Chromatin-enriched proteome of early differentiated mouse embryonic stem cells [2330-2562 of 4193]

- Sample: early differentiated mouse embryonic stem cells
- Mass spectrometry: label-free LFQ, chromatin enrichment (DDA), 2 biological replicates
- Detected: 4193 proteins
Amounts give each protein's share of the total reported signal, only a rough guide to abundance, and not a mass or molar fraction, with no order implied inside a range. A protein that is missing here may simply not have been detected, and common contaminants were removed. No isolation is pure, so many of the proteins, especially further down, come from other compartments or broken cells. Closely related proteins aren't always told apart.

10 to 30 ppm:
Protein Abitram (Abitram): usual location: nucleus and cell projection; Cytoplasmic aconitate hydratase (Aco1): usual location: cytoplasm and cytosol; Actin-related protein 3 (Actr3): usual location: cytoplasm and cytoskeleton; Acylphosphatase-1 (Acyp1); S-adenosylhomocysteine hydrolase-like protein 1 (Ahcyl1/Ahcyl2): usual location: endoplasmic reticulum and cytoplasm; Adenylate kinase isoenzyme 1 (Ak1): usual location: cytoplasm; Delta-1-pyrroline-5-carboxylate synthase (Aldh18a1): usual location: mitochondrion; Ankyrin-3 (Ank3): usual location: cytoplasm and cytoskeleton; Annexin A3 (Anxa3); AP-1 complex subunit gamma-1 (Ap1g1): usual location: Golgi and cytoplasmic vesicle; Rho GTPase-activating protein 35 (Arhgap35): usual location: cytoplasm and cytoskeleton; Rho GTPase-activating protein 5 (Arhgap5): usual location: cytoplasm and cell membrane; Rho guanine nucleotide exchange factor 7 (Arhgef7): usual location: cell junction and focal adhesion; Actin-related protein 2/3 complex subunit 1B (Arpc1b): usual location: cytoplasm and cytoskeleton; Actin-related protein 2/3 complex subunit 2 (Arpc2): usual location: cytoplasm and cytoskeleton; Argininosuccinate lyase (Asl); V-type proton ATPase catalytic subunit A (Atp6v1a): usual location: cytoplasm and cytosol; ATR-interacting protein (Atrip): usual location: nucleus; Aurora kinase A (Aurka): usual location: cytoplasm and cytoskeleton; Calpain-2 catalytic subunit (Capn2): usual location: cytoplasm and cell membrane; Protein CBFA2T2 (Cbfa2t2): usual location: nucleus; Coiled-coil and C2 domain-containing protein 1B (Cc2d1b): usual location: nucleus; Cyclin-L1 (Ccnl1): usual location: nucleus and nucleoplasm; Cell division cycle-associated protein 7 (Cdca7): usual location: nucleus and cytoplasm; Cyclin-dependent kinase 4 (Cdk4): usual location: cytoplasm and nucleus; Chromodomain Y-like protein (Cdyl): usual location: nucleus and chromosome; Centromere protein Q (Cenpq): usual location: nucleus and chromosome.
Centromere protein T (Cenpt): usual location: nucleus and chromosome; Centrosomal protein of 170 kDa (Cep170): usual location: cytoplasm and cytoskeleton; Cilia- and flagella-associated protein 44 (Cfap44): usual location: cell projection and cilium; Coiled-coil-helix-coiled-coil-helix domain-containing protein 2 (Chchd2): usual location: nucleus and mitochondrion; Chromodomain-helicase-DNA-binding protein 6 (Chd6): usual location: nucleus and nucleoplasm; Protein capicua homolog (Cic): usual location: nucleus; Corepressor interacting with RBPJ 1 (Cir1): usual location: nucleus and cytoplasm; CDKN1A interacting zinc finger protein 1 (Ciz1); Collagen alpha-1(IV) chain (Col4a1): usual location: secreted and extracellular space; Collagen alpha-2(IV) chain (Col4a2): usual location: secreted and extracellular space; COP9 signalosome complex subunit 6 (Cops6): usual location: cytoplasm and nucleus; COP9 signalosome complex subunit 7a (Cops7a): usual location: cytoplasm and nucleus; Coronin-7 (Coro7): usual location: Golgi and cytoplasmic vesicle; Tyrosine-protein kinase CSK (Csk): usual location: cytoplasm and cell membrane; Catenin alpha-2 (Ctnna2): usual location: cell membrane and cytoplasm; Drebrin (Dbn1): usual location: cytoplasm and cell projection; DDB1- and CUL4-associated factor 5 (Dcaf5); ATP-dependent RNA helicase DDX55 (Ddx55): usual location: nucleus and nucleoplasm; ATP-dependent RNA helicase DHX30 (Dhx30): usual location: cytoplasm and mitochondrion; Probable ATP-dependent RNA helicase DHX40 (Dhx40); Disks large homolog 1 (Dlg1): usual location: cell membrane and basolateral cell membrane; DNA replication ATP-dependent helicase/nuclease DNA2 (Dna2): usual location: nucleus and mitochondrion; DnaJ homolog subfamily C member 2 (Dnajc2): usual location: nucleus and cytoplasm; Aspartyl aminopeptidase (Dnpep): usual location: cytoplasm; Dedicator of cytokinesis protein 7 (Dock7): usual location: cell projection and axon; Probable E3 ubiquitin-protein ligase DTX2 (Dtx2): usual location: cytoplasm and nucleus; Deoxyuridine 5'-triphosphate nucleotidohydrolase (Dut): usual location: nucleus.
Cytoplasmic dynein 1 light intermediate chain 2 (Dync1li2): usual location: cytoplasm and cytoskeleton; E9PUS6; Transcription factor COE2 (Ebf2): usual location: nucleus; Translation initiation factor eIF2B subunit gamma (Eif2b3); Eukaryotic initiation factor 4A-II (Eif4a2); Elongator complex protein 2 (Elp2): usual location: cytoplasm and nucleus; Enhancer of polycomb homolog 2 (Epc2): usual location: nucleus; Exocyst complex component 8 (Exoc8): usual location: cytoplasm and perinuclear region; Exosome complex component CSL4 (Exosc1): usual location: nucleus and nucleolus; Protein FAM76A (Fam76a); Fibroblast growth factor-binding protein 3 (Fgfbp3): usual location: secreted; Peptidyl-prolyl cis-trans isomerase FKBP8 (Fkbp8): usual location: mitochondrion; Protein FRA10AC1 homolog (Fra10ac1): usual location: nucleus; FRAS1-related extracellular matrix protein 2 (Frem2): usual location: cell membrane; Neutral alpha-glucosidase AB (Ganab): usual location: endoplasmic reticulum and Golgi; Novel KRAB box and zinc finger, C2H2 type domain containing protein (Gm14305); Guanine nucleotide-binding protein G(I)/G(S)/G(T) subunit beta-1 (Gnb1); Glucosamine 6-phosphate N-acetyltransferase (Gnpnat1): usual location: Golgi and endosome membrane; GPALPP motifs-containing protein 1 (Gpalpp1); Genetic suppressor element 1 (Gse1); GTP-binding protein 1 (Gtpbp1): usual location: cytoplasm; Histone deacetylase 3 (Hdac3): usual location: nucleus and chromosome; Abasic site processing protein HMCES (Hmces): usual location: chromosome; Protein Hook homolog 3 (Hook3): usual location: cytoplasm and cytoskeleton; Hippocalcin-like protein 1 (Hpcal1): usual location: membrane; Very-long-chain 3-oxoacyl-CoA reductase (Hsd17b12): usual location: endoplasmic reticulum; Cation-independent mannose-6-phosphate receptor (Igf2r): usual location: Golgi and endosome membrane.
Insulin-like growth factor-binding protein 5 (Igfbp5): usual location: secreted and cytoplasm; Alpha-internexin (Ina); Importin-8 (Ipo8): usual location: cytoplasm and nucleus; KAT8 regulatory NSL complex subunit 2 (Kansl2): usual location: nucleus and mitochondrion; Lysine-specific histone demethylase 1B (Kdm1b): usual location: nucleus and chromosome; Lysine-specific demethylase 6B (Kdm6b): usual location: nucleus; Kinesin family member 13B (Kif13b); Kinesin-like protein KIF18A (Kif18a): usual location: cell projection and ruffle; Krueppel-like factor 13 (Klf13): usual location: nucleus; Histone-lysine N-methyltransferase 2C (Kmt2c): usual location: nucleus; Microtubule-associated protein 1S (Map1s): usual location: nucleus and cytoplasm; Dual specificity mitogen-activated protein kinase kinase 3 (Map2k3); Dual specificity mitogen-activated protein kinase kinase 4 (Map2k4): usual location: cytoplasm and nucleus; Dual specificity mitogen-activated protein kinase kinase 6 (Map2k6): usual location: nucleus and cytoplasm; Mitogen-activated protein kinase 9 (Mapk9): usual location: cytoplasm and nucleus; MAU2 chromatid cohesion factor homolog (Mau2): usual location: nucleus and nucleoplasm; Methyl-CpG-binding domain protein 1 (Mbd1): usual location: nucleus and chromosome; Malate dehydrogenase, mitochondrial (Mdh2): usual location: mitochondrion; Myeloid leukemia factor 2 (Mlf2): usual location: cytoplasm and nucleus; Protein AF-10 (Mllt10): usual location: nucleus; Protein MMS22-like (Mms22l): usual location: nucleus and chromosome; RNA-binding protein Musashi homolog 2 (Msi2): usual location: cytoplasm; Male-specific lethal 1 homolog (Msl1): usual location: nucleus and nucleoplasm; Mdm2-binding protein (Mtbp); Mitochondrial carrier homolog 2 (Mtch2): usual location: mitochondrion; Protein LYRIC (Mtdh): usual location: endoplasmic reticulum and nucleus; Serine/threonine-protein kinase mTOR (Mtor): usual location: lysosome and endoplasmic reticulum.
Mevalonate kinase (Mvk): usual location: cytoplasm and peroxisome; Myosin-14 (Myh14); Unconventional myosin-Ic (Myo1c): usual location: cytoplasm and nucleus; NEDD4-binding protein 1 (N4bp1): usual location: cytoplasm and cytosol; NGFI-A-binding protein 2 (Nab2): usual location: nucleus; NEDD8-activating enzyme E1 regulatory subunit (Nae1): usual location: cell membrane; Homeobox protein NANOG (Nanog): usual location: nucleus; Nuclear receptor coactivator 6 (Ncoa6): usual location: nucleus; Nodal (Nodal): usual location: secreted; RNA-binding protein Nova-2 (Nova2): usual location: nucleus; Protein NPAT (Npat): usual location: nucleus; Histone-lysine N-methyltransferase NSD3 (Nsd3): usual location: nucleus and chromosome; 7-methylguanosine phosphate-specific 5'-nucleotidase (Nt5c3b): usual location: cytoplasm; NudC domain-containing protein 3 (Nudcd3); FMR1-interacting protein NUFIP1 (Nufip1): usual location: nucleus; Nucleoredoxin (Nxn): usual location: cytoplasm and cytosol; 2-oxoglutarate dehydrogenase complex component E1 (Ogdh): usual location: mitochondrion and nucleus; Prolyl 3-hydroxylase OGFOD1 (Ogfod1): usual location: cytoplasm and nucleus; Serine/threonine-protein kinase OSR1 (Oxsr1): usual location: cytoplasm; PALM2-AKAP2 fusion protein (Pakap): usual location: apical cell membrane; Paladin (Pald1): usual location: cytoplasm and cytosol; Poly(ADP-ribose) glycohydrolase (Parg): usual location: nucleus; PDZ and LIM domain protein 1 (Pdlim1): usual location: cytoplasm and cytoskeleton; Phosphopentomutase (Pgm2): usual location: cytoplasm and cytosol; Glycerol-3-phosphate phosphatase (Pgp); Membrane-associated progesterone receptor component 2 (Pgrmc2): usual location: membrane and nucleus; PHD finger protein 20 (Phf20): usual location: nucleus.
Protein PIMREG (Pimreg): usual location: nucleus and nucleolus; Phosphatidylinositol transfer protein alpha isoform (Pitpna): usual location: cytoplasm and nucleus; Phosphatidylinositol transfer protein beta isoform (Pitpnb): usual location: Golgi and endoplasmic reticulum; Presequence protease, mitochondrial (Pitrm1): usual location: mitochondrion; Serine/threonine-protein kinase N2 (Pkn2): usual location: cytoplasm and nucleus; Homeobox protein PKNOX2 (Pknox2): usual location: nucleus; Phospholipid transfer protein (Pltp): usual location: secreted and nucleus; Phosphomannomutase 2 (Pmm2): usual location: cytoplasm; DNA polymerase epsilon subunit 2 (Pole2): usual location: nucleus; DNA polymerase epsilon subunit 3 (Pole3): usual location: nucleus; DNA-directed RNA polymerases I and III subunit RPAC2 (Polr1d): usual location: nucleus and nucleolus; DNA-directed RNA polymerase I subunit RPA43 (Polr1f): usual location: nucleus and nucleolus; Amidophosphoribosyltransferase (Ppat); Serine/threonine-protein phosphatase 4 catalytic subunit (Ppp4c): usual location: cytoplasm and nucleus; Protein arginine N-methyltransferase 6 (Prmt6): usual location: nucleus; Pre-mRNA-processing factor 39 (Prpf39): usual location: nucleus; Pre-mRNA-processing factor 40 homolog B (Prpf40b): usual location: nucleus; Ribose-phosphate pyrophosphokinase 1 (Prps1); Proteasome subunit alpha type-1 (Psma1): usual location: cytoplasm and nucleus; Proteasome assembly chaperone 2 (Psmg2): usual location: nucleus; Prostate tumor-overexpressed gene 1 protein homolog (Ptov1): usual location: cytoplasm and nucleus; tRNA pseudouridine synthase Pus10 (Pus10): usual location: nucleus and cytoplasm; Paxillin (Pxn): usual location: cytoplasm and cytoskeleton; UPF0461 protein C5orf24 homolog (Q80X32); Dihydropteridine reductase (Qdpr); Ras-related protein Rab-10 (Rab10): usual location: cytoplasmic vesicle membrane and Golgi; Rab GTPase-activating protein 1 (Rabgap1): usual location: cytoplasm and cytosol.
RAD51-associated protein 1 (Rad51ap1): usual location: chromosome and nucleus; DNA repair and recombination protein RAD54-like (Rad54l): usual location: nucleus; RNA guanine-N7 methyltransferase activating subunit (Ramac): usual location: nucleus; Ras-related protein Rap-1b (Rap1b): usual location: cell membrane and cytoplasm; Arginine-glutamic acid dipeptide repeats protein (Rere): usual location: nucleus and pml body; Ring finger protein 113A1 (Rnf113a1); Large ribosomal subunit protein eL29 (Rpl29): usual location: cytoplasm; Large ribosomal subunit protein eL42 (Rpl36a): usual location: cytoplasm; Small ribosomal subunit protein eS28 (Rps28): usual location: cytoplasm and cytosol; Lysine-specific demethylase 9 (Rsbn1): usual location: nucleus; Retinoic acid receptor RXR-beta (Rxrb): usual location: nucleus and cytoplasm; Sterile alpha motif domain-containing protein 1 (Samd1): usual location: nucleus and chromosome; Sec1 family domain-containing protein 1 (Scfd1): usual location: cytoplasm and endoplasmic reticulum; Succinate dehydrogenase [ubiquinone] flavoprotein subunit, mitochondrial (Sdha): usual location: mitochondrion; E3 ubiquitin-protein ligase SHPRH (Shprh); ADP/ATP translocase 1 (Slc25a4): usual location: mitochondrion and membrane; SWI/SNF-related matrix-associated actin-dependent regulator of chromatin subfamily A-like protein 1 (Smarcal1): usual location: nucleus; Spermine synthase (Sms); Small nuclear ribonucleoprotein G (Snrpg): usual location: cytoplasm and cytosol; Sorting nexin-2 (Snx2): usual location: early endosome membrane and cell projection; Sorbin and SH3 domain-containing protein 1 (Sorbs1): usual location: cell junction and adherens junction; Kinetochore protein Spc24 (Spc24): usual location: nucleus and chromosome; Spindle and centriole-associated protein 1 (Spice1): usual location: cytoplasm and cytoskeleton; Signal recognition particle receptor subunit alpha (Srpra): usual location: endoplasmic reticulum; Serine/threonine-protein kinase 24 (Stk24): usual location: cytoplasm and nucleus; Striatin-3 (Strn3): usual location: cytoplasm and membrane; Succinate--CoA ligase [ADP-forming] subunit beta, mitochondrial (Sucla2): usual location: mitochondrion.
Succinate--CoA ligase [ADP/GDP-forming] subunit alpha, mitochondrial (Suclg1): usual location: mitochondrion; Transcription initiation factor TFIID subunit 10 (Taf10): usual location: nucleus; Transcription initiation factor TFIID subunit 2 (Taf2): usual location: nucleus; TAF6-like RNA polymerase II p300/CBP-associated factor-associated factor 65 kDa subunit 6L (Taf6l): usual location: nucleus; Transcription factor E2-alpha (Tcf3); G/T mismatch-specific thymine DNA glycosylase (Tdg): usual location: nucleus; Transcription factor AP-2 gamma (Tfap2c): usual location: nucleus; tRNA (guanine(6)-N(2))-methyltransferase THUMP3 (Thumpd3): usual location: cytoplasm; Fructose-2,6-bisphosphatase TIGAR (Tigar): usual location: cytoplasm and nucleus; 182 kDa tankyrase-1-binding protein (Tnks1bp1): usual location: nucleus and cytoplasm; Mitochondrial import receptor subunit TOM70 (Tomm70): usual location: mitochondrion; E3 ubiquitin-protein ligase Topors (Topors): usual location: nucleus and pml body; E3 ubiquitin-protein ligase TRIM35 (Trim35): usual location: cytoplasm and nucleus; tRNA methyltransferase 10 homolog A (Trmt10a): usual location: nucleus and nucleolus; tRNA (guanine(37)-N(1))-methyltransferase (Trmt5): usual location: mitochondrion and nucleus; Tumor susceptibility gene 101 protein (Tsg101): usual location: cytoplasm and early endosome membrane; Tetratricopeptide repeat protein 5 (Ttc5): usual location: nucleus and cytoplasm; Speckle targeted PIP5K1A-regulated poly(A) polymerase (Tut1): usual location: nucleus and nucleolus; Twinfilin-1 (Twf1): usual location: cytoplasm and cytoskeleton; Ubiquitin-conjugating enzyme E2 E2 (Ube2e2); Ubiquilin-1 (Ubqln1): usual location: nucleus and cytoplasm; E3 ubiquitin-protein ligase UBR1 (Ubr1): usual location: cytoplasm and cytosol; Ubiquitin-fold modifier-conjugating enzyme 1 (Ufc1); BRCA1-A complex subunit RAP80 (Uimc1): usual location: nucleus; Protein unc-45 homolog A (Unc45a): usual location: cytoplasm and perinuclear region; Ubiquitin carboxyl-terminal hydrolase 37 (Usp37): usual location: nucleus and chromosome; Protein VAC14 homolog (Vac14): usual location: endosome membrane and microsome membrane.
Synaptic vesicle membrane protein VAT-1 homolog (Vat1): usual location: cytoplasm and mitochondrion; Prefoldin subunit 3 (Vbp1): usual location: cytoplasm and nucleus; Deubiquitinating protein VCPIP1 (Vcpip1): usual location: nucleus and cytoplasm; Vacuolar protein sorting-associated protein VTA1 homolog (Vta1): usual location: cytoplasm and endosome membrane; tRNA (guanine-N(7)-)-methyltransferase non-catalytic subunit WDR4 (Wdr4): usual location: nucleus and chromosome; WD repeat-containing protein 89 (Wdr89); Serine/threonine-protein kinase WNK1 (Wnk1): usual location: cytoplasm and nucleus; Zinc finger homeobox protein 3 (Zfhx3); Zinc finger protein 809 (Zfp809): usual location: nucleus; E3 ubiquitin-protein ligase ZFP91 (Zfp91): usual location: nucleus; Zinc finger MYND domain-containing protein 11 (Zmynd11): usual location: nucleus and chromosome; Zinc finger protein 346 (Znf346): usual location: nucleus and nucleolus; Zinc finger protein 48 (Znf48): usual location: nucleus; Zinc finger protein 668 (Znf668): usual location: nucleus; Zinc finger protein 787 (Znf787): usual location: nucleus; Outer kinetochore KNL1 complex subunit ZWINT (Zwint): usual location: nucleus and chromosome; ZZ-type zinc finger-containing protein 3 (Zzz3): usual location: nucleus.